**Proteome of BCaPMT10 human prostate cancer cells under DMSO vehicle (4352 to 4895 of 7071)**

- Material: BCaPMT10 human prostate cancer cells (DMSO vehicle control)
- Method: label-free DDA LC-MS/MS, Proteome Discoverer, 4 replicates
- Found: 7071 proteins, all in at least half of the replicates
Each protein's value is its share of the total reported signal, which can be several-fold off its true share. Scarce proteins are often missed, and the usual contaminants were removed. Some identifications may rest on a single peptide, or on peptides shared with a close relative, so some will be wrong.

| rank | gene name | abundance (ppm) | seen in |
| --- | --- | --- | --- |
| 4352 | MDFIC | 6.7 | 4/4 |
| 4353 | KLK5 | 6.7 | 4/4 |
| 4354 | FER1L4 | 6.7 | 4/4 |
| 4355 | CHKB | 6.7 | 4/4 |
| 4356 | DTD1 | 6.7 | 4/4 |
| 4357 | UNC93B1 | 6.7 | 4/4 |
| 4358 | TMEM256 | 6.7 | 4/4 |
| 4359 | CCDC83 | 6.7 | 4/4 |
| 4360 | CHAF1B | 6.7 | 4/4 |
| 4361 | TIMM10B | 6.7 | 4/4 |
| 4362 | NPC1L1 | 6.7 | 4/4 |
| 4363 | RFX2 | 6.7 | 4/4 |
| 4364 | BNIP1 | 6.7 | 4/4 |
| 4365 | GCLC | 6.6 | 4/4 |
| 4366 | MBD2 | 6.6 | 4/4 |
| 4367 | ESRP2 | 6.6 | 4/4 |
| 4368 | SNRNP27 | 6.6 | 4/4 |
| 4369 | MT-CYB | 6.6 | 4/4 |
| 4370 | METTL3 | 6.6 | 4/4 |
| 4371 | CNOT2 | 6.6 | 4/4 |
| 4372 | MED12L | 6.6 | 4/4 |
| 4373 | KIT | 6.6 | 4/4 |
| 4374 | PTPMT1 | 6.6 | 4/4 |
| 4375 | GRAMD1C | 6.6 | 4/4 |
| 4376 | HECW2 | 6.6 | 4/4 |
| 4377 | SNAP29 | 6.6 | 4/4 |
| 4378 | QTRT1 | 6.6 | 4/4 |
| 4379 | LMAN2L | 6.5 | 4/4 |
| 4380 | TMEM258 | 6.5 | 4/4 |
| 4381 | PPP3R1 | 6.5 | 4/4 |
| 4382 | KCT2 | 6.5 | 4/4 |
| 4383 | MAPRE3 | 6.5 | 4/4 |
| 4384 | PLPP2 | 6.5 | 4/4 |
| 4385 | TMED8 | 6.5 | 4/4 |
| 4386 | POM121C | 6.5 | 4/4 |
| 4387 | MRPS12 | 6.5 | 4/4 |
| 4388 | SETD7 | 6.5 | 4/4 |
| 4389 | TNNT3 | 6.5 | 4/4 |
| 4390 | RIN1 | 6.5 | 4/4 |
| 4391 | PRPH | 6.5 | 4/4 |
| 4392 | AMT | 6.5 | 4/4 |
| 4393 | PDE10A | 6.5 | 4/4 |
| 4394 | CDS1 | 6.5 | 4/4 |
| 4395 | MYT1L | 6.5 | 4/4 |
| 4396 | CFAP69 | 6.5 | 4/4 |
| 4397 | ACTR3C | 6.5 | 4/4 |
| 4398 | LIG3 | 6.5 | 4/4 |
| 4399 | TRIM31 | 6.5 | 4/4 |
| 4400 | PGM3 | 6.5 | 4/4 |
| 4401 | MED1 | 6.4 | 4/4 |
| 4402 | CPLANE1 | 6.4 | 4/4 |
| 4403 | MT-ND6 | 6.4 | 4/4 |
| 4404 | SBNO2 | 6.4 | 4/4 |
| 4405 | QTRT2 | 6.4 | 4/4 |
| 4406 | MT-ND1 | 6.4 | 4/4 |
| 4407 | DPP9 | 6.4 | 4/4 |
| 4408 | STARD7 | 6.4 | 4/4 |
| 4409 | RRAD | 6.4 | 4/4 |
| 4410 | FAM184B | 6.4 | 4/4 |
| 4411 | GTF2H4 | 6.4 | 4/4 |
| 4412 | CLVS1 | 6.4 | 4/4 |
| 4413 | TOX3 | 6.4 | 4/4 |
| 4414 | LYST | 6.4 | 4/4 |
| 4415 | SLIT2 | 6.4 | 4/4 |
| 4416 | MTPN | 6.4 | 4/4 |
| 4417 | NAV2 | 6.4 | 4/4 |
| 4418 | CDK7 | 6.4 | 4/4 |
| 4419 | DPH5 | 6.4 | 4/4 |
| 4420 | ZNF346 | 6.4 | 4/4 |
| 4421 | RRP36 | 6.4 | 4/4 |
| 4422 | FRYL | 6.4 | 4/4 |
| 4423 | UBA5 | 6.4 | 4/4 |
| 4424 | USP19 | 6.4 | 4/4 |
| 4425 | NMT2 | 6.3 | 4/4 |
| 4426 | FAM120A2P | 6.3 | 4/4 |
| 4427 | UHRF2 | 6.3 | 4/4 |
| 4428 | SEPTIN8 | 6.3 | 4/4 |
| 4429 | EZH2 | 6.3 | 4/4 |
| 4430 | CC2D1B | 6.3 | 4/4 |
| 4431 | HS3ST1 | 6.3 | 4/4 |
| 4432 | ADPRS | 6.3 | 4/4 |
| 4433 | AURKB | 6.3 | 4/4 |
| 4434 | CARS2 | 6.3 | 4/4 |
| 4435 | POLR3C | 6.3 | 4/4 |
| 4436 | TFCP2 | 6.3 | 4/4 |
| 4437 | CHRAC1 | 6.3 | 4/4 |
| 4438 | PDCD4 | 6.3 | 4/4 |
| 4439 | OTUD6A | 6.2 | 4/4 |
| 4440 | TMEM167B | 6.2 | 4/4 |
| 4441 | GPX3 | 6.2 | 4/4 |
| 4442 | NEK9 | 6.2 | 4/4 |
| 4443 | ESCO1 | 6.2 | 4/4 |
| 4444 | TSNAX | 6.2 | 4/4 |
| 4445 | PCBP3 | 6.2 | 3/4 |
| 4446 | MYO19 | 6.2 | 4/4 |
| 4447 | DAGLB | 6.2 | 4/4 |
| 4448 | ARL3 | 6.2 | 4/4 |
| 4449 | NSUN5 | 6.2 | 4/4 |
| 4450 | COL6A6 | 6.2 | 4/4 |
| 4451 | TBC1D15 | 6.2 | 4/4 |
| 4452 | FCF1 | 6.2 | 4/4 |
| 4453 | TSTD1 | 6.2 | 4/4 |
| 4454 | EXOC3L4 | 6.2 | 4/4 |
| 4455 | PTGR3 | 6.1 | 4/4 |
| 4456 | TMEM141 | 6.1 | 4/4 |
| 4457 | CCDC180 | 6.1 | 4/4 |
| 4458 | MERTK | 6.1 | 4/4 |
| 4459 | AGTRAP | 6.1 | 4/4 |
| 4460 | PPIP5K1 | 6.1 | 4/4 |
| 4461 | DNAH8 | 6.1 | 4/4 |
| 4462 | MBOAT2 | 6.1 | 4/4 |
| 4463 | DNAI1 | 6.1 | 4/4 |
| 4464 | OSBPL9 | 6.1 | 4/4 |
| 4465 | AGO2 | 6.1 | 4/4 |
| 4466 | SUPT4H1 | 6.1 | 4/4 |
| 4467 | MALRD1 | 6.1 | 4/4 |
| 4468 | SLPI | 6.1 | 4/4 |
| 4469 | PPFIA2 | 6.1 | 4/4 |
| 4470 | CHN1 | 6.1 | 4/4 |
| 4471 | HS6ST2 | 6.1 | 4/4 |
| 4472 | WIZ | 6.1 | 4/4 |
| 4473 | EXPH5 | 6.1 | 4/4 |
| 4474 | INTS10 | 6 | 4/4 |
| 4475 | ZNF534 | 6 | 4/4 |
| 4476 | RB1 | 6 | 4/4 |
| 4477 | MT-CO3 | 6 | 4/4 |
| 4478 | RETREG3 | 6 | 4/4 |
| 4479 | NOS1AP | 6 | 4/4 |
| 4480 | PLEK2 | 6 | 4/4 |
| 4481 | FHAD1 | 6 | 4/4 |
| 4482 | MARK2 | 6 | 4/4 |
| 4483 | NSD1 | 6 | 4/4 |
| 4484 | FHIP1A | 6 | 4/4 |
| 4485 | KIF21A | 6 | 3/4 |
| 4486 | CRACR2A | 6 | 4/4 |
| 4487 | PARL | 6 | 4/4 |
| 4488 | GLIPR1 | 6 | 4/4 |
| 4489 | TMT1B | 6 | 4/4 |
| 4490 | DNPEP | 6 | 4/4 |
| 4491 | PARPBP | 6 | 4/4 |
| 4492 | UQCR11 | 6 | 4/4 |
| 4493 | LCT | 6 | 4/4 |
| 4494 | SLMAP | 6 | 4/4 |
| 4495 | CFD | 6 | 4/4 |
| 4496 | PYHIN1 | 6 | 4/4 |
| 4497 | ANO6 | 5.9 | 4/4 |
| 4498 | ABI1 | 5.9 | 4/4 |
| 4499 | ARHGAP26 | 5.9 | 4/4 |
| 4500 | NPTX1 | 5.9 | 4/4 |
| 4501 | STK26 | 5.9 | 4/4 |
| 4502 | TUT4 | 5.9 | 4/4 |
| 4503 | CLDN7 | 5.9 | 4/4 |
| 4504 | PCBD2 | 5.9 | 4/4 |
| 4505 | INTS2 | 5.9 | 4/4 |
| 4506 | SIRT3 | 5.9 | 4/4 |
| 4507 | GTPBP1 | 5.9 | 4/4 |
| 4508 | HEXIM2 | 5.9 | 4/4 |
| 4509 | CHI3L1 | 5.8 | 4/4 |
| 4510 | COG2 | 5.8 | 4/4 |
| 4511 | PHACTR2 | 5.8 | 4/4 |
| 4512 | TBC1D24 | 5.8 | 4/4 |
| 4513 | UBXN1 | 5.8 | 4/4 |
| 4514 | NEDD4 | 5.8 | 4/4 |
| 4515 | ZNF473 | 5.8 | 4/4 |
| 4516 | CCNI | 5.8 | 4/4 |
| 4517 | LRRC8D | 5.8 | 4/4 |
| 4518 | IQCG | 5.8 | 4/4 |
| 4519 | RNF121 | 5.8 | 4/4 |
| 4520 | DHX33 | 5.8 | 4/4 |
| 4521 | CDH8 | 5.8 | 4/4 |
| 4522 | DBH | 5.8 | 4/4 |
| 4523 | TSPAN15 | 5.8 | 4/4 |
| 4524 | ISOC2 | 5.7 | 4/4 |
| 4525 | CCDC50 | 5.7 | 4/4 |
| 4526 | GTF2E1 | 5.7 | 4/4 |
| 4527 | PC | 5.7 | 4/4 |
| 4528 | LFNG | 5.7 | 4/4 |
| 4529 | RHPN2 | 5.7 | 4/4 |
| 4530 | NEMF | 5.7 | 4/4 |
| 4531 | EXOC2 | 5.7 | 4/4 |
| 4532 | NCDN | 5.7 | 4/4 |
| 4533 | ZNF77 | 5.6 | 4/4 |
| 4534 | ITPRIPL2 | 5.6 | 4/4 |
| 4535 | DCUN1D1 | 5.6 | 4/4 |
| 4536 | TFPI2 | 5.6 | 4/4 |
| 4537 | GOLPH3 | 5.6 | 4/4 |
| 4538 | ZC3H7A | 5.6 | 4/4 |
| 4539 | PISD | 5.6 | 4/4 |
| 4540 | NAA35 | 5.6 | 4/4 |
| 4541 | PIEZO1 | 5.6 | 4/4 |
| 4542 | CHMP5 | 5.6 | 4/4 |
| 4543 | PHAX | 5.6 | 4/4 |
| 4544 | PHLDB3 | 5.6 | 4/4 |
| 4545 | CCZ1B | 5.6 | 4/4 |
| 4546 | EIF4E1B | 5.6 | 4/4 |
| 4547 | TRIP12 | 5.6 | 4/4 |
| 4548 | RDH13 | 5.6 | 4/4 |
| 4549 | LARP4 | 5.6 | 4/4 |
| 4550 | ECE1 | 5.6 | 4/4 |
| 4551 | VPS4A | 5.6 | 4/4 |
| 4552 | DPP7 | 5.6 | 4/4 |
| 4553 | PDE12 | 5.6 | 4/4 |
| 4554 | MELTF | 5.6 | 4/4 |
| 4555 | XPO4 | 5.6 | 4/4 |
| 4556 | RALGAPA1 | 5.5 | 4/4 |
| 4557 | MMP7 | 5.5 | 4/4 |
| 4558 | CFAP263 | 5.5 | 4/4 |
| 4559 | FZD6 | 5.5 | 4/4 |
| 4560 | PTPRQ | 5.5 | 4/4 |
| 4561 | KLHL7 | 5.5 | 4/4 |
| 4562 | MPZL1 | 5.5 | 4/4 |
| 4563 | PAXX | 5.5 | 4/4 |
| 4564 | FADS1 | 5.5 | 4/4 |
| 4565 | TARBP1 | 5.5 | 4/4 |
| 4566 | JMJD6 | 5.5 | 4/4 |
| 4567 | CREBBP | 5.5 | 4/4 |
| 4568 | SNTB2 | 5.5 | 4/4 |
| 4569 | CMC1 | 5.5 | 4/4 |
| 4570 | NTMT1 | 5.5 | 4/4 |
| 4571 | MED12 | 5.5 | 4/4 |
| 4572 | TIGD3 | 5.5 | 4/4 |
| 4573 | HIP1R | 5.5 | 4/4 |
| 4574 | CPT1C | 5.5 | 4/4 |
| 4575 | BIN2 | 5.5 | 4/4 |
| 4576 | SSH3 | 5.5 | 4/4 |
| 4577 | MBD1 | 5.5 | 4/4 |
| 4578 | PIK3C2A | 5.4 | 4/4 |
| 4579 | TAAR1 | 5.4 | 4/4 |
| 4580 | TBC1D32 | 5.4 | 4/4 |
| 4581 | PCDH7 | 5.4 | 4/4 |
| 4582 | ELMO3 | 5.4 | 4/4 |
| 4583 | DDX28 | 5.4 | 4/4 |
| 4584 | RAD23A | 5.4 | 4/4 |
| 4585 | ADD2 | 5.4 | 4/4 |
| 4586 | ULK4 | 5.4 | 4/4 |
| 4587 | SLC52A2 | 5.4 | 4/4 |
| 4588 | TEAD2 | 5.4 | 4/4 |
| 4589 | WWOX | 5.4 | 4/4 |
| 4590 | NUDT1 | 5.4 | 4/4 |
| 4591 | YTHDF1 | 5.3 | 4/4 |
| 4592 | EFNA5 | 5.3 | 4/4 |
| 4593 | TLR9 | 5.3 | 4/4 |
| 4594 | CYB5R4 | 5.3 | 4/4 |
| 4595 | FYCO1 | 5.3 | 4/4 |
| 4596 | HS6ST3 | 5.3 | 4/4 |
| 4597 | CST6 | 5.3 | 4/4 |
| 4598 | GOPC | 5.3 | 4/4 |
| 4599 | ATP1A4 | 5.3 | 4/4 |
| 4600 | STOML3 | 5.3 | 4/4 |
| 4601 | FRAT2 | 5.3 | 4/4 |
| 4602 | CLUAP1 | 5.3 | 4/4 |
| 4603 | ANO10 | 5.3 | 4/4 |
| 4604 | FXR2 | 5.3 | 4/4 |
| 4605 | DHRS2 | 5.3 | 4/4 |
| 4606 | STX3 | 5.3 | 4/4 |
| 4607 | TRIM56 | 5.2 | 3/4 |
| 4608 | NRAP | 5.2 | 4/4 |
| 4609 | SCAND3 | 5.2 | 4/4 |
| 4610 | AFAP1 | 5.2 | 4/4 |
| 4611 | CMYA5 | 5.2 | 4/4 |
| 4612 | CRIP1 | 5.2 | 4/4 |
| 4613 | PEDS1 | 5.2 | 4/4 |
| 4614 | TAOK3 | 5.2 | 4/4 |
| 4615 | Q6ZS49 | 5.2 | 4/4 |
| 4616 | MECP2 | 5.2 | 4/4 |
| 4617 | LOX | 5.2 | 4/4 |
| 4618 | PALS1 | 5.2 | 4/4 |
| 4619 | ZNF106 | 5.2 | 4/4 |
| 4620 | COL11A2 | 5.2 | 2/4 |
| 4621 | SLC4A10 | 5.1 | 4/4 |
| 4622 | IKBKE | 5.1 | 4/4 |
| 4623 | C6orf120 | 5.1 | 4/4 |
| 4624 | ITM2B | 5.1 | 4/4 |
| 4625 | PARP14 | 5.1 | 4/4 |
| 4626 | NUDT5 | 5.1 | 4/4 |
| 4627 | LARP1B | 5.1 | 4/4 |
| 4628 | COX19 | 5.1 | 4/4 |
| 4629 | TMC5 | 5.1 | 4/4 |
| 4630 | TRPM3 | 5.1 | 4/4 |
| 4631 | TYW3 | 5.1 | 4/4 |
| 4632 | TBC1D9B | 5.1 | 4/4 |
| 4633 | MIDEAS | 5.1 | 4/4 |
| 4634 | CREG1 | 5.1 | 4/4 |
| 4635 | MOB4 | 5.1 | 4/4 |
| 4636 | SERPINB13 | 5.1 | 4/4 |
| 4637 | KDM3B | 5.1 | 4/4 |
| 4638 | ITGAX | 5.1 | 4/4 |
| 4639 | RADIL | 5.1 | 4/4 |
| 4640 | RAB3GAP1 | 5.1 | 4/4 |
| 4641 | EPYC | 5.1 | 4/4 |
| 4642 | IREB2 | 5.1 | 4/4 |
| 4643 | PRDM14 | 5.1 | 4/4 |
| 4644 | MTARC2 | 5.1 | 4/4 |
| 4645 | SH3PXD2B | 5 | 4/4 |
| 4646 | PHF8 | 5 | 4/4 |
| 4647 | ABT1 | 5 | 4/4 |
| 4648 | SEC11C | 5 | 4/4 |
| 4649 | TLCD4 | 5 | 4/4 |
| 4650 | ANXA8 | 5 | 4/4 |
| 4651 | MIIP | 5 | 4/4 |
| 4652 | SNX4 | 5 | 4/4 |
| 4653 | ORC5 | 5 | 4/4 |
| 4654 | CCDC30 | 5 | 4/4 |
| 4655 | COPG2 | 5 | 4/4 |
| 4656 | NUP210L | 5 | 4/4 |
| 4657 | PHIP | 5 | 4/4 |
| 4658 | TBC1D3G | 5 | 4/4 |
| 4659 | PDCL3 | 5 | 4/4 |
| 4660 | ORC6 | 5 | 4/4 |
| 4661 | TRIP13 | 5 | 4/4 |
| 4662 | SPRED1 | 5 | 4/4 |
| 4663 | NBPF1 | 5 | 4/4 |
| 4664 | QRICH2 | 5 | 4/4 |
| 4665 | ACTN3 | 5 | 4/4 |
| 4666 | KIF13B | 5 | 4/4 |
| 4667 | ZNF384 | 5 | 4/4 |
| 4668 | GATC | 5 | 4/4 |
| 4669 | AMPD2 | 5 | 4/4 |
| 4670 | STX18 | 5 | 4/4 |
| 4671 | ABCD1 | 5 | 4/4 |
| 4672 | SPG7 | 4.9 | 4/4 |
| 4673 | SP140L | 4.9 | 4/4 |
| 4674 | SRCAP | 4.9 | 4/4 |
| 4675 | LRBA | 4.9 | 4/4 |
| 4676 | SCO2 | 4.9 | 4/4 |
| 4677 | TRDN | 4.9 | 4/4 |
| 4678 | BEND3 | 4.9 | 4/4 |
| 4679 | UNC80 | 4.9 | 4/4 |
| 4680 | PRAMEF19 | 4.9 | 4/4 |
| 4681 | PLEKHG3 | 4.9 | 4/4 |
| 4682 | PCDHGA4 | 4.9 | 4/4 |
| 4683 | URAD | 4.9 | 4/4 |
| 4684 | APOLD1 | 4.9 | 4/4 |
| 4685 | ZNF546 | 4.9 | 4/4 |
| 4686 | SPPL2A | 4.9 | 4/4 |
| 4687 | NEK1 | 4.9 | 4/4 |
| 4688 | CDIPTOSP | 4.9 | 4/4 |
| 4689 | CAPZA2 | 4.9 | 4/4 |
| 4690 | ANGPTL4 | 4.9 | 4/4 |
| 4691 | ISLR | 4.9 | 4/4 |
| 4692 | PUS7 | 4.9 | 4/4 |
| 4693 | TIGAR | 4.9 | 4/4 |
| 4694 | RANBP9 | 4.9 | 4/4 |
| 4695 | MAGEA9 | 4.8 | 4/4 |
| 4696 | TOGARAM2 | 4.8 | 4/4 |
| 4697 | SPTBN5 | 4.8 | 4/4 |
| 4698 | RLIG1 | 4.8 | 4/4 |
| 4699 | PAIP2 | 4.8 | 4/4 |
| 4700 | ARAF | 4.8 | 4/4 |
| 4701 | RRP7BP | 4.8 | 4/4 |
| 4702 | ALG1L | 4.8 | 4/4 |
| 4703 | CDK3 | 4.8 | 4/4 |
| 4704 | SDR39U1 | 4.8 | 4/4 |
| 4705 | ADGRG1 | 4.8 | 4/4 |
| 4706 | ACSBG2 | 4.8 | 4/4 |
| 4707 | SLX9 | 4.8 | 4/4 |
| 4708 | NRP2 | 4.8 | 4/4 |
| 4709 | GPAT4 | 4.8 | 4/4 |
| 4710 | TBP | 4.8 | 4/4 |
| 4711 | MOCOS | 4.8 | 4/4 |
| 4712 | NUSAP1 | 4.8 | 4/4 |
| 4713 | FAM135B | 4.8 | 4/4 |
| 4714 | NACC1 | 4.8 | 4/4 |
| 4715 | EFCAB7 | 4.8 | 4/4 |
| 4716 | ZNF3 | 4.8 | 4/4 |
| 4717 | EPHA8 | 4.8 | 3/4 |
| 4718 | RIPK1 | 4.8 | 4/4 |
| 4719 | TTLL3 | 4.8 | 4/4 |
| 4720 | MUC19 | 4.8 | 4/4 |
| 4721 | AKT2 | 4.8 | 4/4 |
| 4722 | MAPK14 | 4.8 | 4/4 |
| 4723 | Q8N402 | 4.8 | 4/4 |
| 4724 | ZNF18 | 4.8 | 4/4 |
| 4725 | TP53I3 | 4.8 | 4/4 |
| 4726 | ANGPT4 | 4.8 | 4/4 |
| 4727 | HSD17B11 | 4.8 | 4/4 |
| 4728 | CPS1 | 4.8 | 4/4 |
| 4729 | MRM3 | 4.7 | 4/4 |
| 4730 | TOX | 4.7 | 4/4 |
| 4731 | PBK | 4.7 | 4/4 |
| 4732 | PCDHAC2 | 4.7 | 4/4 |
| 4733 | SYS1 | 4.7 | 4/4 |
| 4734 | TSR2 | 4.7 | 4/4 |
| 4735 | CDK5RAP2 | 4.7 | 4/4 |
| 4736 | MACC1 | 4.7 | 4/4 |
| 4737 | PHKA2 | 4.7 | 4/4 |
| 4738 | AZIN2 | 4.7 | 4/4 |
| 4739 | NYNRIN | 4.7 | 4/4 |
| 4740 | DVL2 | 4.7 | 4/4 |
| 4741 | ADAMTS5 | 4.7 | 4/4 |
| 4742 | IL1RL1 | 4.7 | 4/4 |
| 4743 | SLC44A1 | 4.7 | 4/4 |
| 4744 | TUSC3 | 4.7 | 4/4 |
| 4745 | TXNIP | 4.6 | 4/4 |
| 4746 | SLC5A3 | 4.6 | 4/4 |
| 4747 | CTNNAL1 | 4.6 | 4/4 |
| 4748 | SFXN4 | 4.6 | 4/4 |
| 4749 | XNDC1N | 4.6 | 4/4 |
| 4750 | PTGS1 | 4.6 | 4/4 |
| 4751 | LSM14A | 4.6 | 4/4 |
| 4752 | ICAM2 | 4.6 | 4/4 |
| 4753 | NUAK1 | 4.6 | 4/4 |
| 4754 | POLR3D | 4.6 | 4/4 |
| 4755 | TXNRD2 | 4.6 | 4/4 |
| 4756 | GPN3 | 4.6 | 3/4 |
| 4757 | KLC1 | 4.6 | 4/4 |
| 4758 | CDC23 | 4.6 | 4/4 |
| 4759 | PAQR3 | 4.6 | 4/4 |
| 4760 | ZNF14 | 4.6 | 4/4 |
| 4761 | LRRC8E | 4.6 | 4/4 |
| 4762 | ALDH3A1 | 4.6 | 4/4 |
| 4763 | CDC42EP4 | 4.6 | 4/4 |
| 4764 | DIAPH2 | 4.6 | 4/4 |
| 4765 | AKT1 | 4.6 | 4/4 |
| 4766 | TUBGCP5 | 4.6 | 4/4 |
| 4767 | EPHB4 | 4.6 | 4/4 |
| 4768 | PPP2R5E | 4.6 | 4/4 |
| 4769 | COG5 | 4.6 | 4/4 |
| 4770 | KIF6 | 4.6 | 4/4 |
| 4771 | SLC38A5 | 4.6 | 4/4 |
| 4772 | FMO5 | 4.6 | 4/4 |
| 4773 | MORF4L2 | 4.6 | 4/4 |
| 4774 | INTS4 | 4.6 | 4/4 |
| 4775 | RABGAP1 | 4.6 | 4/4 |
| 4776 | SLC29A2 | 4.6 | 4/4 |
| 4777 | OTUD7B | 4.6 | 4/4 |
| 4778 | RIMBP3 | 4.6 | 4/4 |
| 4779 | YEATS2 | 4.5 | 4/4 |
| 4780 | RBM45 | 4.5 | 4/4 |
| 4781 | GLT8D1 | 4.5 | 4/4 |
| 4782 | INIP | 4.5 | 4/4 |
| 4783 | NSD2 | 4.5 | 4/4 |
| 4784 | GYS1 | 4.5 | 4/4 |
| 4785 | AAGAB | 4.5 | 4/4 |
| 4786 | BCL10 | 4.5 | 4/4 |
| 4787 | ENG | 4.5 | 4/4 |
| 4788 | GBA3 | 4.5 | 4/4 |
| 4789 | CHCHD1 | 4.5 | 4/4 |
| 4790 | KIF9 | 4.5 | 4/4 |
| 4791 | ADORA2A | 4.5 | 4/4 |
| 4792 | SH2D1B | 4.5 | 4/4 |
| 4793 | PMS2CL | 4.5 | 4/4 |
| 4794 | EIF2B2 | 4.5 | 4/4 |
| 4795 | MBTPS1 | 4.5 | 4/4 |
| 4796 | HMG20A | 4.5 | 4/4 |
| 4797 | CHSY1 | 4.5 | 4/4 |
| 4798 | MUC16 | 4.5 | 4/4 |
| 4799 | GINS2 | 4.5 | 4/4 |
| 4800 | SLC25A20 | 4.5 | 4/4 |
| 4801 | ALG11 | 4.5 | 4/4 |
| 4802 | PCYT2 | 4.5 | 4/4 |
| 4803 | ZNF519 | 4.5 | 4/4 |
| 4804 | ZBTB1 | 4.5 | 4/4 |
| 4805 | QPCT | 4.5 | 4/4 |
| 4806 | NRROS | 4.5 | 3/4 |
| 4807 | TET3 | 4.5 | 4/4 |
| 4808 | CASP1 | 4.5 | 4/4 |
| 4809 | MTARC1 | 4.5 | 4/4 |
| 4810 | SUGP1 | 4.5 | 4/4 |
| 4811 | IFIT5 | 4.5 | 4/4 |
| 4812 | FAM111B | 4.5 | 4/4 |
| 4813 | TTC27 | 4.4 | 4/4 |
| 4814 | RPP25L | 4.4 | 4/4 |
| 4815 | MAN2B1 | 4.4 | 4/4 |
| 4816 | PSEN2 | 4.4 | 4/4 |
| 4817 | TBC1D25 | 4.4 | 4/4 |
| 4818 | MAB21L1 | 4.4 | 4/4 |
| 4819 | PRTFDC1 | 4.4 | 4/4 |
| 4820 | RAB39B | 4.4 | 4/4 |
| 4821 | MGMT | 4.4 | 4/4 |
| 4822 | KASH5 | 4.4 | 4/4 |
| 4823 | PDZD11 | 4.4 | 4/4 |
| 4824 | EHMT2 | 4.4 | 4/4 |
| 4825 | C17orf75 | 4.4 | 4/4 |
| 4826 | SBF1 | 4.4 | 4/4 |
| 4827 | STEEP1 | 4.4 | 4/4 |
| 4828 | PMP2 | 4.4 | 4/4 |
| 4829 | TMX4 | 4.4 | 4/4 |
| 4830 | SMIM7 | 4.3 | 4/4 |
| 4831 | FNDC1 | 4.3 | 4/4 |
| 4832 | HSD17B8 | 4.3 | 4/4 |
| 4833 | STK4 | 4.3 | 3/4 |
| 4834 | CDKN2B | 4.3 | 4/4 |
| 4835 | PTPRA | 4.3 | 3/4 |
| 4836 | COG6 | 4.3 | 4/4 |
| 4837 | OR2L3 | 4.3 | 3/4 |
| 4838 | ZNF587 | 4.3 | 4/4 |
| 4839 | RAB27B | 4.3 | 4/4 |
| 4840 | ANKLE2 | 4.3 | 4/4 |
| 4841 | GAB3 | 4.3 | 4/4 |
| 4842 | CMBL | 4.3 | 4/4 |
| 4843 | DNAH12 | 4.3 | 4/4 |
| 4844 | AXL | 4.3 | 4/4 |
| 4845 | FANCD2 | 4.3 | 4/4 |
| 4846 | PI16 | 4.3 | 4/4 |
| 4847 | ADGRV1 | 4.3 | 4/4 |
| 4848 | KIRREL3 | 4.3 | 4/4 |
| 4849 | CLN6 | 4.3 | 4/4 |
| 4850 | COG3 | 4.3 | 4/4 |
| 4851 | IPO11 | 4.3 | 4/4 |
| 4852 | CFAP99 | 4.3 | 4/4 |
| 4853 | MGAT5 | 4.3 | 4/4 |
| 4854 | ADNP2 | 4.3 | 4/4 |
| 4855 | ITGA2B | 4.3 | 4/4 |
| 4856 | CIAO1 | 4.3 | 4/4 |
| 4857 | BAG4 | 4.3 | 4/4 |
| 4858 | TKTL1 | 4.3 | 4/4 |
| 4859 | MCHR2 | 4.3 | 4/4 |
| 4860 | CTBS | 4.3 | 4/4 |
| 4861 | AMPH | 4.2 | 4/4 |
| 4862 | AKTIP | 4.2 | 4/4 |
| 4863 | GZMM | 4.2 | 4/4 |
| 4864 | RAC2 | 4.2 | 4/4 |
| 4865 | MNT | 4.2 | 4/4 |
| 4866 | COX7B | 4.2 | 4/4 |
| 4867 | LCMT1 | 4.2 | 4/4 |
| 4868 | DDX25 | 4.2 | 4/4 |
| 4869 | TMOD1 | 4.2 | 4/4 |
| 4870 | GGA1 | 4.2 | 4/4 |
| 4871 | ZMAT2 | 4.2 | 4/4 |
| 4872 | MST1L | 4.2 | 4/4 |
| 4873 | RAB11FIP5 | 4.2 | 4/4 |
| 4874 | TMEM178B | 4.2 | 4/4 |
| 4875 | TENT5C | 4.2 | 4/4 |
| 4876 | ZDHHC4 | 4.2 | 4/4 |
| 4877 | SCNN1D | 4.2 | 4/4 |
| 4878 | GRK3 | 4.2 | 4/4 |
| 4879 | LHPP | 4.2 | 4/4 |
| 4880 | CAB39 | 4.2 | 4/4 |
| 4881 | RHOT1 | 4.2 | 4/4 |
| 4882 | FBXO47 | 4.2 | 4/4 |
| 4883 | XYLT2 | 4.2 | 4/4 |
| 4884 | SNX5 | 4.2 | 4/4 |
| 4885 | GPR155 | 4.2 | 4/4 |
| 4886 | SLC44A2 | 4.2 | 4/4 |
| 4887 | ADAMTS19 | 4.2 | 4/4 |
| 4888 | DYNLRB2 | 4.2 | 4/4 |
| 4889 | MNAT1 | 4.2 | 4/4 |
| 4890 | CES1 | 4.2 | 4/4 |
| 4891 | FSAF1 | 4.2 | 4/4 |
| 4892 | CYB561 | 4.2 | 4/4 |
| 4893 | DOP1B | 4.1 | 4/4 |
| 4894 | MBD3 | 4.1 | 4/4 |
| 4895 | PTPN2 | 4.1 | 4/4 |